**Syncoilin (Sync) in Mus musculus [Q9EPM5]**

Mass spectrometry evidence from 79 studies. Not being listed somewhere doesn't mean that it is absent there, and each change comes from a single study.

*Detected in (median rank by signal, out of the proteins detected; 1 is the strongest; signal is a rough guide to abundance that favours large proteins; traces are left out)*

  skeletal muscle fibers: rank 410 of 1000 (2 studies, 270 to 550)
  diaphragm: rank 1000 of 6100 (1 study)
  C2C12 myotubes: rank 1300 of 3700 (4 studies, 530 to 2200)
  soleus muscle: rank 1500 of 4500 (6 studies, 790 to 2100)
  right atrium: rank 1800 of 5500 (1 study)
  left atrium: rank 1800 of 5500 (1 study)
  C2C12 myoblasts: rank 1000 of 1700 (1 study)
  heart: rank 1700 of 4400 (20 studies, middle half 1500 to 2100)
  skeletal muscle: rank 1600 of 3700 (10 studies, middle half 1400 to 2000)
  left ventricle: rank 1900 of 4800 (5 studies, 1300 to 2200)
  right ventricle: rank 1900 of 4900 (3 studies, 1500 to 2100)
  rectus femoris muscle: rank 1400 of 2700 (1 study)
  heart left ventricle: rank 1900 of 4700 (2 studies, 1800 to 2000)
  muscle: rank 1700 of 3500 (1 study)
  tibialis anterior muscle: rank 1600 of 2800 (1 study)
  muscle-tendon junction: rank 1900 of 3400 (1 study)
  gastrocnemius muscle: rank 2000 of 3800 (4 studies, 1600 to 2200)
  cortical GFP-negative cells: rank 2200 of 4700 (1 study)
  muscle stem cells: rank 2700 of 6900 (1 study)
  primary myoblasts: rank 2500 of 5000 (2 studies)
  morula: rank 2000 of 3300 (1 study)
  aorta: rank 2700 of 4600 (2 studies, 2500 to 2800)
  dorsal root ganglion: rank 3700 of 8800 (2 studies, 3100 to 4300)
  E0771 cells: rank 3200 of 6000 (1 study)
  C2C12 cells: rank 3200 of 6100 (2 studies, 2100 to 4300)
  embryonic fibroblasts: rank 3900 of 7900 (2 studies, 3100 to 4800)
  sciatic nerve: rank 3800 of 6700 (4 studies, 2300 to 4600)

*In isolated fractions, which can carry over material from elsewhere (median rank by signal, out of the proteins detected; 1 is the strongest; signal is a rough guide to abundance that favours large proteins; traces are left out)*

  skeletal muscle, insoluble fraction: rank 450 of 1800 (1 study)

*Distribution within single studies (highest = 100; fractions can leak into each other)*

  skeletal muscle 100, heart 75, stomach 15, large intestine 12, down to gonadal adipose tissue 9
  dorsal root ganglion 100, sciatic nerve 84, dorsal spinal cord 12

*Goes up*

  brown adipose tissue of adult mice | germline Ucp1 knockout vs wild type | 3.2-fold (n=8)
  conditioned serum-free medium of differentiated C2C12 myotubes | insulin (10 nM, 6 h) vs untreated | 1.7-fold (n=5)
  heart tissue of mice | heterozygous Chchd10 mutant knock-in vs wild type | 1.9-fold (n=4)
  quiescent primary lung fibroblasts from mice, grown to confluence in culture | 32 °C vs 37 °C, both in 350 mOsm/l medium | 1.3-fold (n=2)
  cultured primary mouse mast cells | IgE and IL-4 vs untreated | 1.6-fold (n=4)
  mouse MH22a hepatoma cells | tirapazamine-resistant subline (kept in 5 µM tirapazamine) vs parental line | 1.6-fold (n=3)
  primary myoblasts isolated from mouse gastrocnemius muscle and expanded in culture | ERK inhibitor (24 h) vs DMSO | 2.6-fold (n=3)

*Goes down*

  whole aorta of Srf-floxed mice treated with tamoxifen | smooth muscle Srf knockout vs Cre-negative control | 1.7-fold (n=6)
  C2C12 mouse myotubes | sorafenib vs DMSO | 1.9-fold (n=3)
  right ventricle of mice | Pkp2 conditional knockout vs control | 1.5-fold (n=5)

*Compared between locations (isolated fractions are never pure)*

  Mus musculus | dorsal spinal cord vs dorsal root ganglia | 8.3-fold lower (n=6)
  Mus musculus | cranial vs spinal motor neurons, both untreated at 0 h | 4.4-fold higher (n=2)
  heart tissue of mice | right atrium vs right ventricle | 1.5-fold higher (n=3)
  soleus muscle of mice, dissected into parts | tendon vs central muscle | 3.9-fold lower (n=4)

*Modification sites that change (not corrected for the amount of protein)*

  S3 phosphorylation (Q9EPM5): hearts of 15-week-old male FVB mice | ErbB2 knock-in with ERRα knockout vs wild type | 1.9-fold higher (n=5)
  S314 phosphorylation (Q9EPM5): mouse 3T3-L1 adipocytes differentiated in culture | insulin (100 nM, 10 min) vs no insulin, in MPQ-treated cells | 2.9-fold lower (n=4)
  S314 phosphorylation (Q9EPM5): mouse 3T3-L1 adipocytes differentiated in culture | TNF vs untreated, both insulin-stimulated | 4.2-fold higher (n=4)
  S314 phosphorylation (Q9EPM5): mouse 3T3-L1 adipocytes differentiated in culture | TNF vs untreated, both unstimulated | 3.6-fold higher (n=4)
  S314 phosphorylation (Q9EPM5): left ventricle tissue of adult mice | enalapril and metoprolol vs saline, in sham-operated mice | 3.9-fold lower (n=6)
  S314 phosphorylation (Q9EPM5): muscle bundles of mice | compound 258 (2 h) vs vehicle (2 h) | 3.2-fold higher (n=5)
  S314 phosphorylation (Q9EPM5): muscle bundles of mice | compound 258 (30 min) vs vehicle (30 min) | 2-fold higher (n=5)
  S32 phosphorylation (Q9EPM5): mouse 3T3-L1 adipocytes differentiated in culture | insulin (100 nM, 10 min) vs no insulin, in dexamethasone-treated cells | 3-fold higher (n=4)
  S32 phosphorylation (Q9EPM5): mouse 3T3-L1 adipocytes differentiated in culture | insulin (100 nM, 10 min) vs no insulin, in MPQ-treated cells | 2.2-fold higher (n=4)
  S32 phosphorylation (Q9EPM5): mouse 3T3-L1 adipocytes differentiated in culture | chronic insulin vs untreated, both insulin-stimulated | 2.2-fold higher (n=4)
  S32 phosphorylation (Q9EPM5): mouse 3T3-L1 adipocytes differentiated in culture | dexamethasone vs untreated, both insulin-stimulated | 2.4-fold lower (n=4); this study has 3 more such comparisons
  S32 phosphorylation (Q9EPM5): quiescent primary lung fibroblasts from mice, grown to confluence in culture | 450 mOsm/l medium vs 350 mOsm/l control, both at 37 °C | 1.3-fold lower (n=2)
  S32 phosphorylation (Q9EPM5): quiescent primary lung fibroblasts from mice, grown to confluence in culture | 32 °C vs 37 °C, both in 350 mOsm/l medium | 1.8-fold higher (n=2)